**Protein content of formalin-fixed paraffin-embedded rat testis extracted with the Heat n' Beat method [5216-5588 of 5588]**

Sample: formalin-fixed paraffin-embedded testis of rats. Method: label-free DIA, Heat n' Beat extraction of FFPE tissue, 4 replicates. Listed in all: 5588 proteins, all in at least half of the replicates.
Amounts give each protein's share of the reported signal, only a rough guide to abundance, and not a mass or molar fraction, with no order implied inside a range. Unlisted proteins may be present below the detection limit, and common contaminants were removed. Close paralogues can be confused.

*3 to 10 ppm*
symbol,accession,description
Abi3bp,A0A8I6AGS4,ABI family member 3 binding protein
Ablim1,A0A8I6A592,Actin-binding LIM protein 1
Abr,A0A8I6GI56,Active breakpoint cluster region-related protein
Acox2,A0A8I6AM11,Acyl-coenzyme A oxidase
Adam1b,F1LXB5,A disintegrin and metallopeptidase domain 1b
Adipoq,A0A0G2K845,
Aif1l,D3ZRD9,Allograft inflammatory factor 1-like
Akr1c15,D3ZF77,Aldo-keto reductase family 1 member C15
Aldh1a3,Q8K4D8,Retinaldehyde dehydrogenase 3
Ap1s2,B2GV08,
Ap3s2,B0BNM6,Adaptor related protein complex 3 subunit sigma 2
Araf,P14056,Serine/threonine-protein kinase A-Raf
Arf2,P84082,ADP-ribosylation factor 2
Armh3,A0A8I5ZM80,Armadillo-like helical domain containing 3
Arvcf,B4F7F3,Splicing regulator ARVCF
Atrip,D4A4M3,ATR interacting protein
Baiap2l1,Q3KR97,BAR/IMD domain-containing adapter protein 2-like 1
Bcl7b,A0A8I6ARW9,BAF chromatin remodeling complex subunit BCL7B
Birc5,M0R8I8,Baculoviral IAP repeat-containing protein 5
Bptf,A0A0G2K7N8,Bromodomain PHD finger transcription factor
Brcc3,B2RYM5,Lys-63-specific deubiquitinase BRCC36
Brd4,A0A0G2JYV0,Bromodomain containing 4
Brpf3,A0A0U1RRW8,"Bromodomain and PHD finger containing, 3"
C2,A0A8J8XKZ6,Complement C2
C5,A0A8I5ZDN9,Complement C5
C6,F1M7F7,Complement component C6
C8a,A0A8I5ZRH5,Complement C8 alpha chain
Casp1,P43527,Caspase-1
Ccdc158,D3ZHH5,Coiled-coil domain containing 158
Ccdc9b,A0A0G2JXY0,Coiled-coil domain containing 9B
Cd9,P40241,CD9 antigen
Cdh5,A0A0G2K0I6,
Cdh6,F1LQP8,Cadherin-6
Cdipt,P70500,CDP-diacylglycerol--inositol 3-phosphatidyltransferase
Cenpq,Q66H02,Centromere protein Q
Cetn2,G3V9W0,Centrin 2
Cfd,P32038,Complement factor D
Cggbp1,D4ADB4,CGG triplet repeat binding protein 1
Clic2,Q5M883,Chloride intracellular channel protein 2
Cntfr,Q08406,Ciliary neurotrophic factor receptor subunit alpha
Colec12,Q4V885,Collectin-12
Cracdl,A0A8I6AQQ3,CRACD like
Creld1,Q4V7F2,Protein disulfide isomerase Creld1
Crocc2,A0A8I6ABS7,"Ciliary rootlet coiled-coil, rootletin family member 2"
Crtap,A0A096MK61,Cartilage associated protein
Csnk1g1,Q62761,Casein kinase I isoform gamma-1
Ctnnal1,A0A8I5Y1A6,Alpha-catulin
Cttnbp2nl,D4A8X8,CTTNBP2 N-terminal like
Cubn,O70244,Cubilin
Custos,Q5I034,Protein CUSTOS
Cyp2a3,P20812,Cytochrome P450 2A3
Dcaf5,A0A8I6AVX6,DDB1- and CUL4-associated factor 5
Dcp1a,A0A8I6APY3,5'-(N(7)-methylguanosine 5'-triphospho)-[mRNA] hydrolase
Dennd1a,A0A0G2K6J1,DENN domain containing 1A
Depdc7,Q4QR86,DEP domain-containing protein 7
Dhx32,D3ZGJ0,Putative pre-mRNA-splicing factor ATP-dependent RNA helicase DHX32
Dmap1,A0A8I6A1B5,DNA methyltransferase 1-associated protein 1
Dop1a,A0A8I6A0N6,DOP1 leucine zipper like protein A
Dpyd,A0A0G2K355,Dihydropyrimidine dehydrogenase [NADP(+)]
Dusp29,P0C595,Dual specificity phosphatase 29
Edc3,F1M7Z1,Enhancer of mRNA-decapping protein 3
Edrf1,A0A0G2K4K6,Erythroid differentiation regulatory factor 1
Ehhadh,P07896,Peroxisomal bifunctional enzyme
Emc3,Q5U2V8,ER membrane protein complex subunit 3
Enpp1,Q924C3,Ectonucleotide pyrophosphatase/phosphodiesterase family member 1
ENSRNOG00000065952,A0A8I6ALW9,
Epg5,A0A0G2JZ84,Ectopic P-granules 5 autophagy tethering factor
Ercc4,A0A8I5ZWK5,DNA repair endonuclease XPF
Fam151a,Q642A7,Protein FAM151A
Fars2,Q6AYQ3,"Phenylalanine--tRNA ligase, mitochondrial"
Fggy,A0A8I6AN02,FGGY carbohydrate kinase domain containing
Folr1,G3V8M6,Folate receptor alpha
Fra10ac1,Q5FVF1,Protein FRA10AC1 homolog
Gabarap,P60517,Gamma-aminobutyric acid receptor-associated protein
Gimap4,Q6IRE3,GIMAP4
Gtf3c3,A0A0G2K945,General transcription factor IIIC subunit 3
Gucy1a1,P19686,Guanylate cyclase soluble subunit alpha-1
Gxylt1,Q6GX83,Glucoside xylosyltransferase 1
Hdac4,Q99P99,Histone deacetylase 4
Herc2,A0A0G2JUC9,E3 ubiquitin-protein ligase HERC2
Hpgd,O08699,15-hydroxyprostaglandin dehydrogenase [NAD(+)]
Hps5,A0A0G2JWL2,Hermansky-Pudlak syndrome 5 protein homolog
Hspb2,O35878,Heat shock protein beta-2
Icam2,Q6AXM6,Intercellular adhesion molecule 2
Ifi35,Q5M849,
Ifitm2,Q9R175,Interferon induced transmembrane protein 3
Ikbkg,Q6TMG5,NF-kappa-B essential modulator
Inpp5b,D4A2N2,"Type II inositol 1,4,5-trisphosphate 5-phosphatase"
Iqcg,A0A0G2K0U5,Dynein regulatory complex protein 9
Iqsec1,A0A0G2JUG7,IQ motif and SEC7 domain-containing protein 1
Irgm,Q6AYC2,Immunity-related GTPase family M protein
Islr,B1H232,Immunoglobulin superfamily containing leucine-rich repeat protein
Itga5,A0A8I5YCC9,
Jak1,A0A8I6AM23,
Jph2,Q2PS20,Junctophilin-2
Klhl41,Q9ER30,Kelch-like protein 41
Lias,Q5XIH4,"Lipoyl synthase, mitochondrial"
Lims2,A0A0G2KAE1,LIM and senescent cell antigen-like-containing domain protein
Lpcat1,Q1HAQ0,Lysophosphatidylcholine acyltransferase 1
Lpgat1,A0A8I6G2Q6,Lysophosphatidylglycerol acyltransferase 1
Lrrc41,Q5M9H1,Leucine-rich repeat-containing protein 41
Lsp1,A0A8I5ZYW3,Lymphocyte-specific protein 1
Magi1,Q4L1J4,"Membrane-associated guanylate kinase, WW and PDZ domain-containing protein 1"
Map3k20,A0A8I5Y262,Mitogen-activated protein kinase kinase kinase 20
Map6,Q63560,Microtubule-associated protein 6
Mapre2,Q3B8Q0,Microtubule-associated protein RP/EB family member 2
Mcmbp,B1H268,Mini-chromosome maintenance complex-binding protein
Meaf6,A0A8I5Y6F0,Chromatin modification-related protein MEAF6
Mgp,P08494,Matrix Gla protein
Mgst2,A0A8I5ZLK2,Microsomal glutathione S-transferase 2
Mindy4,D3ZJJ0,Ubiquitin carboxyl-terminal hydrolase MINDY
Mmgt1,B5DF51,ER membrane protein complex subunit 5
Mmrn2,A0A8I6GHU7,Multimerin 2
Mtm1,Q6AXQ4,Myotubularin
Myo1f,A0A8I6AWI1,Myosin IF
Ncald,Q5PQN0,Neurocalcin-delta
Ncapd2,A0A0G2JWH3,Condensin complex subunit 1
Ndufaf4,Q9NQR8,NADH dehydrogenase [ubiquinone] 1 alpha subcomplex assembly factor 4
Nfkb1,A0A8I5ZTP7,Nuclear factor NF-kappa-B p105 subunit
Nfyb,P63140,Nuclear transcription factor Y subunit beta
Nlrx1,Q5FVQ8,NLR family member X1
Nol3,Q62881,Nucleolar protein 3
Npc1,A0A8I6AL97,NPC intracellular cholesterol transporter 1
Nr3c1,P06536,Glucocorticoid receptor
Nrp1,Q9QWJ9,Neuropilin-1
Nufip2,A0A8I5ZQZ1,Nuclear FMR1 interacting protein 2
Obsl1,D3ZZ80,Obscurin-like protein 1
Orc2,Q75PQ8,Origin recognition complex subunit 2
Pagr1,Q5M865,PAXIP1-associated glutamate-rich protein 1
Palm3,D4A1J3,Paralemmin 3
Pan2,R9PXX6,PAN2-PAN3 deadenylation complex catalytic subunit PAN2
Pawr,A0A8I6A135,Pro-apoptotic WT1 regulator
Pbrm1,A0A8I5ZMW9,Polybromo 1
Pcif1,A0A8I5Y7T8,mRNA (2'-O-methyladenosine-N(6)-)-methyltransferase
Pgpep1,Q76IC5,Pyroglutamyl-peptidase 1
Pkp4,A0A8I5ZTQ8,
Plcl1,Q62688,Inactive phospholipase C-like protein 1
Plgrkt,D4ACN8,Plasminogen receptor (KT)
Pm20d1,F1M0Q9,N-fatty-acyl-amino acid synthase/hydrolase PM20D1
Pnkd,A0A8I5YCF3,
Pnpla8,D3ZRC4,Calcium-independent phospholipase A2-gamma
Polr3a,E9PTB6,DNA-directed RNA polymerase subunit
Ppic,F7FHM1,Peptidyl-prolyl cis-trans isomerase
Ppif,P29117,"Peptidyl-prolyl cis-trans isomerase F, mitochondrial"
Ppm1h,Q5M821,Protein phosphatase 1H
Prcc,A0A8I6AEX5,Proline rich mitotic checkpoint control factor
Prkg1,A0A8I6A9E8,cGMP-dependent protein kinase
Pten,O54857,"Phosphatidylinositol 3,4,5-trisphosphate 3-phosphatase and dual-specificity protein phosphatase PTEN"
Ptpn9,Q641Z2,Tyrosine-protein phosphatase non-receptor type 9
Pxdn,A0A0G2JWB6,Peroxidasin
Q4QQT5,Q4QQT5,"Probable isocitrate dehydrogenase [NAD] gamma 2, mitochondrial"
Rab22a,A0A0G2K3Z3,"RAB22A, member RAS oncogene family"
Rab34,Q5U1Y1,Ras-related protein Rab-34
Rab3a,P63012,Ras-related protein Rab-3A
Raph1,A0A8I5ZL54,Ras association (RalGDS/AF-6) and pleckstrin homology domains 1
Rasip1,A0A8L2QHS0,Ras-interacting protein 1
Rbpms2,B5DFF2,"RNA binding protein, mRNA processing factor 2"
Rexo5,A1A5R7,RNA exonuclease 5
Rgl2,A0A8I6A8H6,
Rhpn1,A0A096MIZ0,"Rhophilin, Rho GTPase binding protein 1"
Rint1,A0A8I5ZVY6,RAD50-interacting protein 1
Rnase4,O55004,Ribonuclease 4
Rnaset2-ps1,A0A8I5ZMB4,
Rnf31,A0A8I6A2Y9,
Rpap1,Q3T1I9,RNA polymerase II-associated protein 1
Rpusd2,D4ACD4,RNA pseudouridine synthase domain containing 2
Scai,A0A8I6A099,Suppressor of cancer cell invasion
Septin4,A0JN02,Sept4 protein
Sh2b1,Q62985,SH2B adapter protein 1
Skap2,Q920G0,Src kinase-associated phosphoprotein 2
Slc25a45,A0A8I6GJ25,"Solute carrier family 25, member 45"
Slc25a51,Q52KK3,Mitochondrial nicotinamide adenine dinucleotide transporter SLC25A51
Slc39a10,A0A1W2Q626,Solute carrier family 39 member 10
Slc39a6,Q4V887,Zinc transporter ZIP6
Slc44a1,Q8VII6,Choline transporter-like protein 1
Slc7a8,Q9WVR6,Large neutral amino acids transporter small subunit 2
Slu7,Q80ZG5,Pre-mRNA-splicing factor SLU7
Smad3,P84025,Mothers against decapentaplegic homolog 3
Smcr8,D3ZJR6,SMCR8-C9orf72 complex subunit
Smpd4,A0A8I5ZPX8,Sphingomyelin phosphodiesterase 4
Sorl1,P0DSP1,Sortilin-related receptor
Specc1,A0A0G2K5D7,Sperm antigen with calponin homology and coiled-coil domains 1
Specc1l,Q2KN99,Cytospin-A
Spen,F1M816,Spen family transcriptional repressor
Spint2,F6QKA3,Kunitz-type protease inhibitor 2
Sprtn,D3ZVU1,DNA-dependent metalloprotease SPRTN
Spryd7,Q5M7T2,SPRY domain-containing protein 7
Srr,Q76EQ0,Serine racemase
Synpo2,D4A702,Synaptopodin-2
Synpo2l,D3ZZ68,Synaptopodin 2-like
Tacc2,A0A0G2K598,"Transforming, acidic coiled-coil containing protein 2"
Taf4,A0A0G2K849,TATA-box binding protein associated factor 4
Taf5l,A0A8I5ZJK3,
Taf8,A0A8I5ZZ64,
Tbc1d10a,F7EVS3,"TBC1 domain family, member 10a"
Tbc1d8b,A0A0G2K9M5,TBC1 domain family member 8B
Tbc1d9b,A0A8I5ZMR5,
Tinag,Q66HF6,Tubulointerstitial nephritis antigen-like
Tmem167a,D3ZKR8,Protein kish
Tmppe,A0A8I6A1H4,Transmembrane protein with metallophosphoesterase domain
Tpcn1,Q9WTN5,Two pore calcium channel protein 1
Trmt1l,Q496Z9,tRNA (guanine(27)-N(2))-dimethyltransferase
Tsc1,A0A8L2Q989,TSC complex subunit 1
Ttc5,Q5BK48,Tetratricopeptide repeat protein 5
Ubtf,P25977,Nucleolar transcription factor 1
Urb1,A0A8I6GDM7,URB1 ribosome biogenesis homolog
Vamp7,Q9JHW5,Vesicle-associated membrane protein 7
Vps53,A0A8I5ZUQ6,Vacuolar protein sorting-associated protein 53 homolog
Wdfy1,A0A0G2K3L8,WD repeat and FYVE domain-containing protein 1
Wdr91,B2RYI0,WD repeat-containing protein 91
Xlr5c,M0R9I7,XLR/SYCP3/FAM9 domain-containing protein
Yif1a,A0A0G2K050,Protein YIF1
Zbtb20,A0A8I6AG19,
Zdhhc5,Q2THW7,Palmitoyltransferase ZDHHC5
Zfand2b,Q4KLG9,AN1-type zinc finger protein 2B
Zfp646,A0A0G2KA68,Zinc finger protein 646
Zmat2,A0A8I6AB48,"Zinc finger, matrin type 2"
Zzef1,D3ZG78,Zinc finger ZZ-type and EF-hand domain containing 1

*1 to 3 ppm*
gene,protein_id,description
6430548M08Rikl,A0A8I5Y1M9,RIKEN cDNA 6430548M08 gene like
Abcb10,Q5FVL8,"ATP-binding cassette sub-family B member 10, mitochondrial"
Abcc4,A0A8I5YBX7,Cystic fibrosis transmembrane conductance regulator
Acsm5,Q6AYT9,"Acyl-coenzyme A synthetase ACSM5, mitochondrial"
Actn2,D3ZCV0,Actinin alpha 2
Afap1,Q8VH46,Actin filament-associated protein 1
Arfip2,Q6AY65,Arfaptin-2
Arhgap35,P81128,Rho GTPase-activating protein 35
Arhgef18,A0A8I5ZLL3,Rho/Rac guanine nucleotide exchange factor 18
Atg101,A0A8L2Q495,Autophagy-related protein 101
Atg2a,A0A8I6A310,Autophagy related 2A
Atrn,Q99J86,Attractin
C2cd2l,A0A0G2K2V4,C2CD2-like
Casp6,F6Q5I5,Caspase-6
Ccdc51,Q5PPN7,Mitochondrial potassium channel
Ccdc77,A0A8I6GCW0,Coiled-coil domain containing 77
Cdk18,O35832,Cyclin-dependent kinase 18
Cdk4,P35426,Cyclin-dependent kinase 4
Cenpc,A0A8I6ACV2,Centromere protein C
Cenpu,Q4V8G7,Centromere protein U
Champ1,B5DEG7,
Ckmt2,A0A8I6A864,"Creatine kinase S-type, mitochondrial"
Cnbd2,A0A8I6AJL9,Cyclic nucleotide binding domain containing 2
Cnnm3,D4ACK7,Metal transporter
Commd1,F7DLW7,COMM domain-containing protein 1
Commd8,B0K015,COMM domain containing 8
Cr1l,Q63135,Complement component receptor 1-like protein
Ctdspl,M0R4W4,protein-serine/threonine phosphatase
Cybc1,Q6AYA6,Cytochrome b-245 chaperone 1
Cygb,Q921A4,Cytoglobin
Cyp4b1,P15129,Cytochrome P450 4B1
Degs1,Q5XIF5,Sphingolipid delta(4)-desaturase DES1
Dnaaf9,A0A8I6AF68,Dynein axonemal assembly factor 9
Dop1b,A0A0G2JXD9,DOP1 leucine zipper like protein B
Eif4ebp2,A0A8I6A0I3,Eukaryotic translation initiation factor 4E binding protein 2
Ensa,P60841,Alpha-endosulfine
ENSRNOG00000066380,A0A0G2K828,Ig-like domain-containing protein
Ess2,F7ESE9,Ess-2 splicing factor homolog
Evpl,G3V765,Envoplakin
Fblim1,A0A0G2K995,Filamin-binding LIM protein 1
Fnta,Q5RKJ4,Protein farnesyltransferase/geranylgeranyltransferase type-1 subunit alpha
Foxred1,D3ZEH2,FAD-dependent oxidoreductase domain-containing protein 1
Fuom,A0A8I6A6D8,L-fucose mutarotase
Fut8,Q6EV76,"Alpha-(1,6)-fucosyltransferase"
Fv1,F1LMA5,Friend virus susceptibility 1
Gbp5,F1M9F6,Guanylate binding protein 5
Gk,Q63060,Glycerol kinase
Glrx,Q9ESH6,Glutaredoxin-1
Gpld1,G3V8B1,Phosphatidylinositol-glycan-specific phospholipase D
Gsdme,A0A8I5ZRE3,Gasdermin E
Gtpbp3,Q5PQQ1,"5-taurinomethyluridine-[tRNA] synthase subunit GTPB3, mitochondrial"
Hycc2,A0A8I5ZT89,Hyccin PI4KA lipid kinase complex subunit 2
Idnk,Q32PY9,Probable gluconokinase
Ikbkb,Q9QY78,Inhibitor of nuclear factor kappa-B kinase subunit beta
Impa2,Q8CIN7,Inositol monophosphatase 2
Inip,D3Z914,SOSS complex subunit C
Ints12,Q68FR3,Integrator complex subunit 12
Ipo8,A0A0G2K6J6,Importin 8
Irag1,A0A8I6A064,"Inositol 1,4,5-triphosphate receptor associated 1"
Itga9,D3ZN51,Integrin subunit alpha 9
Itpkb,P42335,Inositol-trisphosphate 3-kinase B
Kcnab2,A0A8I6APC7,Voltage-gated potassium channel subunit beta-1
Lama3,A0A1B0GWM3,Laminin subunit alpha 3
Lpxn,A0A8I5Y5Q9,Leupaxin
Lrrfip1,A0A8I5Y0X7,LRR binding FLII interacting protein 1
Map2k3,F7EXM7,mitogen-activated protein kinase kinase
Med23,Q5EB59,Mediator of RNA polymerase II transcription subunit 23
Mettl14,A0A8I6A645,N(6)-adenosine-methyltransferase non-catalytic subunit METTL14
Mgmt,P24528,Methylated-DNA--protein-cysteine methyltransferase
Miga2,A0A0G2KAE6,Mitoguardin 2
Mospd2,A0A0G2K8D1,Motile sperm domain-containing protein 2
Mpdu1,D3Z865,Mannose-P-dolichol utilization defect 1 protein
Mt3,P37361,Metallothionein-3
Myo10,D3ZJP6,Unconventional myosin-X
Myo5c,F1M111,Myosin VC
Naprt,G3V709,Nicotinate phosphoribosyltransferase
Nars2,A0A0G2K7D7,asparagine--tRNA ligase
Nav2,A0A0G2K833,Neuron navigator 2
Nceh1,B2GV54,Neutral cholesterol ester hydrolase 1
Ndst2,D3ZD62,[heparan sulfate]-glucosamine N-sulfotransferase
Neu1,Q99PW3,Sialidase-1
Nkx2-1,P23441,Homeobox protein Nkx-2.1
Nsmaf,A0A0G2K4H2,Neutral sphingomyelinase activation associated factor
Oxa1l,A0A8I6AQW6,
P33monox,Q5U2R6,Putative monooxygenase p33MONOX
Parp14,F1LZ05,Poly [ADP-ribose] polymerase
Parp9,A0A8I5Y6A7,
Pdzd11,A0A8I6A9Z8,
Phip,F1M3B3,Pleckstrin homology domain interacting protein
Pign,A0A8I6AFB4,GPI ethanolamine phosphate transferase 1
Pip4k2b,O88377,Phosphatidylinositol 5-phosphate 4-kinase type-2 beta
Plxdc2,F7EUH5,Plexin domain containing 2
Ppfibp1,A0A8I6AGP2,PPFIA binding protein 1
Ppp1r1b,Q6J4I0,Protein phosphatase 1 regulatory subunit 1B
Ppp4r3b,D3ZCR4,"Protein phosphatase 4, regulatory subunit 3B"
Prss40,Q6AXZ6,Serine protease 40
Prss54,Q6AY28,Inactive serine protease 54
Prss58,Q6IE06,Putative inactive serine protease 58
RGD1564941,A0A8I6APC1,
Rig1,D4ADT5,RNA helicase
Rnf14,A0A8I5ZTV5,RBR-type E3 ubiquitin transferase
Rps6ka1,A0A8I6AP54,Ribosomal protein S6 kinase
Rsf1,D3ZGQ8,Remodeling and spacing factor 1
S100a1,P35467,Protein S100-A1
Scaf11,A0A8I6GKB6,SR-related CTD-associated factor 11
Serpind1,Q64268,Heparin cofactor 2
Sestd1,A0A8I6AT73,SEC14 domain and spectrin repeat-containing protein 1
Sh3rf2,Q498M5,E3 ubiquitin-protein ligase SH3RF2
Shc1,G3V8S2,SHC-transforming protein 1
Slc29a3,Q80WK7,Equilibrative nucleoside transporter 3
Slc39a4,A0JPN2,Zinc transporter ZIP4
Slc5a8,A0A8I6A218,Sodium-coupled monocarboxylate transporter 1
Spata9,D3ZFQ7,Spermatogenesis associated 9
Spmap1,F1LW61,Sperm microtubule associated protein 1
Srcap,A0A8I6AE82,Snf2-related CREBBP activator protein
Stag2,A0A0G2K4D9,Cohesin subunit SA
Stat6,A0A0G2K2M3,Signal transducer and activator of transcription
Szt2,D3ZUQ8,SZT2 subunit of KICSTOR complex
Taf6l,B5DF37,TAF6-like RNA polymerase II p300/CBP-associated factor-associated factor 65 kDa subunit 6L
Tbc1d22a,A0A8I5ZPV1,"TBC1 domain family, member 22a"
Tmem119,F6T7Z2,
Tmem14c,B0BNJ9,Transmembrane protein 14C
Tnc,A0A0G2K1L0,Tenascin
Trabd,D3ZML4,TraB domain containing
Trim5,Q6AYT1,Tripartite motif-containing 5
Trio,F1M0Z1,Triple functional domain protein
Uckl1,A0A8I5Y757,
Urb2,D4AAN0,URB2 ribosome biogenesis homolog
Usp34,A0A0G2JTF5,ubiquitinyl hydrolase 1
Xirp1,A0A8I5YBK9,Xin actin-binding repeat containing 1
Xrcc5,G3V817,X-ray repair cross-complementing protein 5
Zfp280c,A0A8I6A8B8,Zinc finger protein 280C
Zfp385b,A0A8I6G493,Zinc finger protein 385B
Zfp597,Q6AZ70,Zfp597 protein
Zmynd12,D4A6S7,"Zinc finger, MYND-type containing 12"
Zyg11b,F1M8P2,"Zyg-11 family member B, cell cycle regulator"

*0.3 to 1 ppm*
gene,accession,protein_name
Agap3,A0A0G2K2D4,"Arf-GAP with GTPase, ANK repeat and PH domain-containing protein 3"
C1qb,P31721,Complement C1q subcomponent subunit B
Castor1,Q5BJZ0,Cytosolic arginine sensor for mTORC1 subunit 1
Clec3b,D3ZUU6,
Cndp1,Q66HG3,Beta-Ala-His dipeptidase
Cul7,D3ZEF4,Cullin-7
Dclk1,A0A0G2KB92,Doublecortin-like kinase 1
Grk5,Q62833,G protein-coupled receptor kinase 5
Hba-a3,Q63910,"Hemoglobin alpha, adult chain 3"
Itgam,A0A0G2K4L8,Integrin subunit alpha D
Kmt2d,A0A0G2JVD6,Histone-lysine N-methyltransferase 2D
Mettl1,A0A8I6AXQ2,tRNA (guanine-N(7)-)-methyltransferase
Myo9a,Q9Z1N3,Unconventional myosin-IXa
Nr2f2,O09018,COUP transcription factor 2
Septin6,A0A0U1RRN9,
Slc43a2,A0A8I6AUR9,Large neutral amino acids transporter small subunit 4
Tmem87a,A0A8I6ACY3,Transmembrane protein 87A
Tsc2,P49816,Tuberin

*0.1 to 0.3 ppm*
gene_name,protein_id,protein_name
Cdh11,F1MAH6,Cadherin 11